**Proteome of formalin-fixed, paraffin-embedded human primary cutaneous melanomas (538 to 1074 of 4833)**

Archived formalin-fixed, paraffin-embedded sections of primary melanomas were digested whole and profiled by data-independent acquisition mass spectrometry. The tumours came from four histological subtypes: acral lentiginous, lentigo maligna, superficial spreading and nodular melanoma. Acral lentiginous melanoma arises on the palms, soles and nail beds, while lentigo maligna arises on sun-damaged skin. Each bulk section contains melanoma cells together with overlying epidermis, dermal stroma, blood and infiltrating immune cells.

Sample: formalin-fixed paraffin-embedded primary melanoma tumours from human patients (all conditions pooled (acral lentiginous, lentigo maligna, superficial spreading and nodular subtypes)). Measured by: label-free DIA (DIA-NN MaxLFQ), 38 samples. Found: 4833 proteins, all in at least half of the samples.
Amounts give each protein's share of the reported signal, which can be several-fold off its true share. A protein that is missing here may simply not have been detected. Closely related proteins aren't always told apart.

• LAP3; 0.025%
• VCL; 0.024%
• RAB6A; 0.024%
• STMN1; 0.024%
• GLUD2; 0.024%
• NIPSNAP2; 0.024%
• PSMA3; 0.024%
• IGKV3D-20; 0.024%
• ASAH1; 0.024%
• MYL9; 0.024%
• ATP6V1G1; 0.024%
• EIF6; 0.024%
• C4B; 0.024%
• NAMPT; 0.024%
• SLIRP; 0.024%, detected in 37 of 38
• ECH1; 0.024%
• COL18A1; 0.024%
• PABPC1; 0.024%
• GPD1; 0.024%, detected in 33 of 38
• JUP; 0.023%
• APOA2; 0.023%
• HNRNPDL; 0.023%
• PSME1; 0.023%
• HNRNPAB; 0.023%
• CD59; 0.023%
• ACP1; 0.023%
• AOC3; 0.023%
• RAD23B; 0.023%
• DBI; 0.023%
• SDHA; 0.023%
• ILF3; 0.023%
• C1QB; 0.023%
• H1-10; 0.023%
• SAMHD1; 0.023%
• SNX3; 0.023%
• IGHV1-2; 0.023%, detected in 37 of 38
• PSMB3; 0.023%
• EEF1B2; 0.023%
• PSMB9; 0.023%
• LTF; 0.023%
• SELENBP1; 0.022%
• PLS3; 0.022%
• GNB2; 0.022%
• SPCS2; 0.022%
• DDX17; 0.022%
• U2AF1; 0.022%
• PSME2; 0.022%
• GNG12; 0.022%
• RPS24; 0.022%
• RAB2B; 0.022%
• RPS15; 0.022%, detected in 37 of 38
• SNRNP70; 0.022%
• ATP5F1E; 0.022%
• MVP; 0.022%
• IGHV3-23; 0.022%
• HP1BP3; 0.022%
• CKMT1A; 0.022%, detected in 36 of 38
• SEPTIN11; 0.021%
• UQCRC2; 0.021%
• DERPC; 0.021%, detected in 36 of 38
• LMNB2; 0.021%
• CORO1B; 0.021%
• ST13; 0.021%
• ADH1B; 0.021%, detected in 36 of 38
• SERPINB1; 0.021%
• ACO2; 0.021%
• RPL36A; 0.021%
• ARPC2; 0.021%
• ATP6V1A; 0.021%
• ANXA11; 0.021%
• PRKDC; 0.021%
• EPX; 0.021%, detected in 37 of 38
• PFKL; 0.021%
• ANP32A; 0.021%
• EPPK1; 0.021%
• CFH; 0.021%
• MATR3; 0.021%
• PSMA2; 0.021%
• SCARB2; 0.021%
• EHD2; 0.021%
• EWSR1; 0.02%
• RPN1; 0.02%
• ATP5F1D; 0.02%
• FUS; 0.02%
• HEXB; 0.02%
• LSM3; 0.02%
• ATP6V1B2; 0.02%
• GLUD1; 0.02%, detected in 37 of 38
• SPTBN1; 0.02%
• IGHV3-72; 0.02%, detected in 22 of 38
• HSPG2; 0.02%
• DDX39B; 0.02%, detected in 37 of 38
• MAPK3; 0.02%
• UQCRC1; 0.02%
• IGLV1-51; 0.02%, detected in 37 of 38
• PSMB8; 0.02%
• POLR2E; 0.02%, detected in 37 of 38
• TCP1; 0.019%
• ITIH1; 0.019%
• CAPZA2; 0.019%
• STX7; 0.019%
• CORO1C; 0.019%
• IGHA2; 0.019%, detected in 37 of 38
• TMA7B; 0.019%, detected in 37 of 38
• ABHD14B; 0.019%
• AKR1B1; 0.019%
• ARPC1B; 0.019%
• SPTAN1; 0.019%
• IGHV1-69; 0.019%
• HMGB2; 0.019%
• MAP4; 0.019%
• FLG2; 0.019%
• DCXR; 0.019%
• UBE2V1; 0.019%
• FBLN2; 0.019%
• SRI; 0.019%
• FBL; 0.019%
• PLP2; 0.019%
• HDGF; 0.019%
• HNRNPA0; 0.019%
• COX4I1; 0.019%
• DHX15; 0.019%
• PDCD6; 0.019%, detected in 37 of 38
• ACAA2; 0.019%
• CASP14; 0.019%
• HINT1; 0.019%
• SYPL1; 0.019%, detected in 35 of 38
• BANF1; 0.019%
• DLD; 0.019%
• HNRNPR; 0.019%
• PPA1; 0.019%, detected in 37 of 38
• ANXA7; 0.019%
• SNRPA; 0.019%
• SEC61B; 0.019%
• C1QC; 0.019%
• HK1; 0.019%
• IGLV3-10; 0.019%, detected in 34 of 38
• SPRR1B; 0.019%, detected in 34 of 38
• ATIC; 0.019%
• HMGA1; 0.018%, detected in 37 of 38
• PRDX4; 0.018%
• LGALS3BP; 0.018%
• PRKCSH; 0.018%
• CSTA; 0.018%
• STIP1; 0.018%
• YBX1; 0.018%
• PRKAR2A; 0.018%
• CDC42; 0.018%
• ARG1; 0.018%
• GOT1; 0.018%
• ATP5MG; 0.018%
• ETFB; 0.018%
• UGP2; 0.018%
• CCT8; 0.018%
• TXNDC17; 0.018%
• CPNE3; 0.018%
• PGLS; 0.018%
• SEPTIN7; 0.018%
• ITIH2; 0.018%
• ARL8B; 0.018%
• RPL39/RPL39P5; 0.017%, detected in 30 of 38
• PML; 0.017%
• CYBRD1; 0.017%
• CTSC; 0.017%
• SEPTIN2; 0.017%
• ORM1; 0.017%
• SARNP; 0.017%
• GSS; 0.017%
• TMPO; 0.017%
• CHCHD3; 0.017%
• SEC22B; 0.017%
• CLTA; 0.017%
• SERPINB12; 0.017%
• SERPINB4; 0.017%, detected in 36 of 38
• PSMC1; 0.017%
• RNASE3; 0.017%, detected in 37 of 38
• SERPINC1; 0.017%
• CCT4; 0.017%
• TSPO; 0.017%
• DDT; 0.017%
• AHSG; 0.017%
• ERP44; 0.017%
• ACOT1; 0.017%
• HADHA; 0.017%
• TSN; 0.017%
• HLA-DQB1; 0.017%
• EMC4; 0.017%, detected in 37 of 38
• RAC3; 0.017%
• PSMD11; 0.017%
• SRSF9; 0.016%
• IGHV4-34; 0.016%, detected in 36 of 38
• LYPLA1; 0.016%
• BCL2L2; 0.016%, detected in 37 of 38
• NUDT21; 0.016%
• ALOX5AP; 0.016%, detected in 36 of 38
• GNB1; 0.016%, detected in 37 of 38
• COX6B1; 0.016%
• GPX3; 0.016%
• PCNP; 0.016%, detected in 36 of 38
• SERPING1; 0.016%
• FDPS; 0.016%
• EIF2S1; 0.016%
• CCT7; 0.016%
• TLN1; 0.016%
• RAB13; 0.016%
• EFEMP1; 0.016%
• PDHA1; 0.016%
• NDUFS3; 0.016%, detected in 35 of 38
• PDCD4; 0.016%
• F2; 0.016%
• EPHX1; 0.016%
• CDC37; 0.016%, detected in 37 of 38
• CP; 0.016%
• DARS1; 0.016%
• PEA15; 0.016%, detected in 37 of 38
• MIX23; 0.016%, detected in 37 of 38
• OTUB1; 0.016%
• MYH14; 0.016%, detected in 26 of 38
• PSMB5; 0.016%
• CCT2; 0.016%
• APOA4; 0.016%
• VAMP3; 0.016%
• CA2; 0.016%
• TMX1; 0.016%
• FBLN5; 0.015%
• UBE2D2; 0.015%, detected in 37 of 38
• SLC25A6; 0.015%, detected in 37 of 38
• PLG; 0.015%
• SAP18; 0.015%
• PEPD; 0.015%
• PCMT1; 0.015%
• RAB21; 0.015%
• FHL1; 0.015%
• C9; 0.015%
• MAPK1; 0.015%
• HEXA; 0.015%
• RPL32; 0.015%
• CALD1; 0.015%
• APEX1; 0.015%
• OSTF1; 0.015%, detected in 37 of 38
• PDIA4; 0.015%
• SF3B3; 0.015%
• CPPED1; 0.015%
• IGHV6-1; 0.015%, detected in 37 of 38
• COL14A1; 0.015%
• CDH1; 0.015%
• SRP14; 0.015%
• MAGOHB; 0.015%
• UQCRFS1; 0.015%
• SRSF10; 0.015%, detected in 37 of 38
• FKBP3; 0.015%
• POTEKP; 0.015%, detected in 34 of 38
• SSR1; 0.015%
• CKAP4; 0.015%
• CCT6A; 0.015%
• PURA; 0.014%
• CPNE1; 0.014%
• DDX3X; 0.014%
• KNG1; 0.014%
• ACTN1; 0.014%
• RPS27L; 0.014%, detected in 36 of 38
• GSTK1; 0.014%, detected in 37 of 38
• RBMXL2; 0.014%
• ALDH3A2; 0.014%
• TRA2A; 0.014%
• UQCRB; 0.014%
• NDUFA13; 0.014%
• C8G; 0.014%, detected in 37 of 38
• GSTM3; 0.014%
• KPNB1; 0.014%
• HNRNPH2; 0.014%
• GLOD4; 0.014%
• ACTR1A; 0.014%
• CYB5R1; 0.014%
• IDH2; 0.014%
• PTMS; 0.014%, detected in 34 of 38
• CST6; 0.014%, detected in 36 of 38
• CKB; 0.014%
• CAV1; 0.014%
• AK3; 0.014%
• PKP1; 0.014%, detected in 37 of 38
• HNRNPUL2; 0.014%
• MYO1C; 0.014%
• TAPBP; 0.014%, detected in 37 of 38
• TBCA; 0.014%
• GLO1; 0.014%
• STAT1; 0.014%
• CTTN; 0.014%
• ATP2A1; 0.014%
• CYB5A; 0.014%
• ANP32B; 0.014%
• DECR1; 0.014%
• RUVBL2; 0.013%
• PSMB7; 0.013%
• SFXN3; 0.013%
• GMFG; 0.013%
• CDC5L; 0.013%
• NDUFB4; 0.013%, detected in 37 of 38
• PAFAH1B1; 0.013%
• ATP2A2; 0.013%
• PRPS1; 0.013%
• CAPN2; 0.013%
• RBBP4; 0.013%, detected in 37 of 38
• DYNLRB1; 0.013%
• SNX12; 0.013%
• DNPH1; 0.013%
• SEPTIN9; 0.013%
• COL4A2; 0.013%
• PSMB2; 0.013%, detected in 37 of 38
• PSMC6; 0.013%
• NSFL1C; 0.013%
• IGLV3-9; 0.013%
• CARHSP1; 0.013%
• AP2S1; 0.013%, detected in 34 of 38
• AK1; 0.013%
• DAD1; 0.013%
• LYPLAL1; 0.013%
• SERPINB6; 0.013%
• DPP7; 0.013%
• NANS; 0.013%
• TPM2; 0.013%
• SAA4; 0.013%
• PDGFRB; 0.013%, detected in 33 of 38
• CNN1; 0.013%
• SNRPA1; 0.013%
• GM2A; 0.013%
• ANXA3; 0.013%
• RRBP1; 0.013%
• TPM1; 0.013%
• CHCHD2; 0.013%, detected in 37 of 38
• ATP6V1E1; 0.013%
• SRM; 0.013%, detected in 36 of 38
• CAVIN3; 0.013%
• KRT78; 0.013%
• HSP90AA2P; 0.013%, detected in 36 of 38
• CPVL; 0.013%, detected in 37 of 38
• DYNC1H1; 0.013%
• MGP; 0.012%, detected in 37 of 38
• ACADVL; 0.012%
• PPP2CB; 0.012%, detected in 36 of 38
• CLTB; 0.012%
• VAPB; 0.012%, detected in 36 of 38
• ACAT1; 0.012%
• EMD; 0.012%
• VCAN; 0.012%
• EIF3C; 0.012%
• HSD17B4; 0.012%
• THBS4; 0.012%, detected in 30 of 38
• IGHV3-7; 0.012%
• NUTF2; 0.012%
• CDK4; 0.012%, detected in 31 of 38
• HCLS1; 0.012%
• PSMC4; 0.012%
• LY6D; 0.012%, detected in 32 of 38
• PDCD6IP; 0.012%
• PFN2; 0.012%
• TMEM43; 0.012%
• BLMH; 0.012%, detected in 37 of 38
• CDV3; 0.012%, detected in 37 of 38
• LMAN1; 0.012%
• RAB2A; 0.012%
• VARS1; 0.012%
• USP5; 0.012%
• DDAH2; 0.012%
• DIABLO; 0.012%, detected in 35 of 38
• TMT1A; 0.012%
• ETHE1; 0.012%
• ACLY; 0.012%
• PSMC2; 0.012%
• U2AF2; 0.012%
• RAB32; 0.012%
• RHOG; 0.012%
• SNU13; 0.012%
• FABP3; 0.012%
• RBM14; 0.012%
• HRG; 0.012%
• PLIN3; 0.012%
• VPS35; 0.012%
• PDAP1; 0.012%, detected in 37 of 38
• TPT1; 0.012%, detected in 36 of 38
• PSPC1; 0.012%
• VASP; 0.012%
• FERMT3; 0.012%
• ATP1A2; 0.012%
• CFB; 0.012%
• RBM39; 0.012%
• TRIM28; 0.012%
• SRP9; 0.012%
• PLIN4; 0.012%, detected in 32 of 38
• CBX3; 0.012%, detected in 37 of 38
• EFHD2; 0.012%
• GSR; 0.012%
• ATP5F1C; 0.012%
• ALDH7A1; 0.012%
• TARDBP; 0.012%
• GNS; 0.012%
• SAR1B; 0.012%
• ESD; 0.012%, detected in 37 of 38
• PDCD5; 0.011%
• AP2M1; 0.011%
• PSMC5; 0.011%
• CST3; 0.011%, detected in 37 of 38
• C4BPA; 0.011%
• OLFML3; 0.011%
• DSC3; 0.011%, detected in 37 of 38
• PGM2; 0.011%
• MYH10; 0.011%
• SAR1A; 0.011%
• MAPRE1; 0.011%
• G3BP1; 0.011%
• NCCRP1; 0.011%, detected in 37 of 38
• EHD4; 0.011%
• ECHDC1; 0.011%
• RPS29; 0.011%
• ATP5PB; 0.011%, detected in 37 of 38
• MTHFD1; 0.011%
• CD99; 0.011%
• PSMD2; 0.011%
• UBE2L3; 0.011%
• EIF2S3; 0.011%
• ARPC5L; 0.011%, detected in 36 of 38
• FAH; 0.011%
• TOMM20; 0.011%, detected in 32 of 38
• HSPA4; 0.011%
• MAT2A; 0.011%
• TLN2; 0.011%
• IMPDH2; 0.011%
• UBE2I; 0.011%, detected in 34 of 38
• MTPN; 0.011%, detected in 36 of 38
• MYADM; 0.011%, detected in 36 of 38
• SSB; 0.011%, detected in 37 of 38
• RTCB; 0.011%
• PARP1; 0.011%, detected in 37 of 38
• RPL36AL; 0.011%, detected in 37 of 38
• DAZAP1; 0.011%
• SYNE1; 0.011%, detected in 24 of 38
• ITIH4; 0.011%
• EIF4B; 0.011%
• CRYZ; 0.011%
• RAB1A; 0.011%
• LSM6; 0.011%
• GRB2; 0.011%
• PACSIN2; 0.011%
• DNM2; 0.011%
• TMED10; 0.011%, detected in 36 of 38
• IGLV3-19; 0.011%
• UFM1; 0.011%, detected in 36 of 38
• OGDH; 0.011%
• RAB5A; 0.011%
• HARS1; 0.011%
• ADRM1; 0.011%
• SLAIN2; 0.011%, detected in 36 of 38
• TAX1BP3; 0.011%, detected in 37 of 38
• GUSB; 0.011%
• PDLIM1; 0.011%
• PPP2R1A; 0.011%
• ACO1; 0.011%
• GRHPR; 0.011%
• DHCR7; 0.011%, detected in 34 of 38
• STT3A; 0.011%, detected in 37 of 38
• RANBP1; 0.011%
• PRTN3; 0.011%, detected in 36 of 38
• PPP1CB; 0.011%
• DNPEP; 0.01%, detected in 37 of 38
• GFUS; 0.01%
• NARS1; 0.01%
• CRKL; 0.01%, detected in 37 of 38
• PAICS; 0.01%
• ANG; 0.01%
• SEC11A; 0.01%
• MARCKS; 0.01%
• TGM3; 0.01%, detected in 37 of 38
• CD9; 0.01%, detected in 31 of 38
• RALA; 0.01%
• SRSF5; 0.01%
• PSMD14; 0.01%
• QPRT; 0.01%, detected in 33 of 38
• ARL8A; 0.01%
• UBE2D3; 0.01%
• SBDS; 0.01%
• UBXN1; 0.01%
• EMILIN1; 0.01%
• PDHB; 0.01%
• SERPINB3; 0.01%, detected in 36 of 38
• KPRP; 0.01%
• LTA4H; 0.01%
• EDF1; 0.01%
• PLBD2; 0.01%
• KRT34; 0.01%, detected in 28 of 38
• PCNA; 0.01%
• GCA; 0.01%, detected in 37 of 38
• ORM2; 0.01%, detected in 32 of 38
• RAC1; 0.01%, detected in 36 of 38
• USP14; 0.01%, detected in 37 of 38
• MTCH2; 0.01%
• HEBP1; 0.01%
• IGKV3D-15; 0.01%, detected in 31 of 38
• BLVRA; 0.01%
• ITGB2; 0.01%, detected in 37 of 38
• TFG; 0.01%
• CCN5; 0.0099%, detected in 36 of 38
• MZB1; 0.0099%, detected in 32 of 38
• MPZ; 0.0099%, detected in 32 of 38
• HSPB6; 0.0099%
• RPN2; 0.0099%, detected in 37 of 38
• DHRS7; 0.0099%, detected in 36 of 38
• AP2A1; 0.0099%
• ERP29; 0.0099%, detected in 37 of 38
• COPB2; 0.0099%
• IGKV4-1; 0.0098%, detected in 33 of 38
• DCPS; 0.0098%
• TMED9; 0.0098%, detected in 37 of 38
• CD5L; 0.0098%, detected in 37 of 38
• PCBD1; 0.0098%, detected in 37 of 38
• TXNL1; 0.0098%
• BCAP31; 0.0098%
• SARS1; 0.0098%
• OLA1; 0.0098%
• NDUFA6; 0.0097%, detected in 36 of 38
• APOH; 0.0097%
• MYDGF; 0.0097%, detected in 37 of 38
• LONP1; 0.0097%, detected in 36 of 38
• RBP4; 0.0097%
• ATP5MF; 0.0097%
• COMT; 0.0097%, detected in 36 of 38
• KRT8; 0.0097%, detected in 32 of 38
• NDRG1; 0.0097%
• RBM8A; 0.0097%
• CYFIP1; 0.0097%
• YBX3; 0.0097%
• SHMT2; 0.0096%, detected in 37 of 38
• CAST; 0.0096%
• ALAD; 0.0096%
• CFD; 0.0096%
• NIT2; 0.0096%
• BUB3; 0.0096%
• TMEM205; 0.0096%, detected in 33 of 38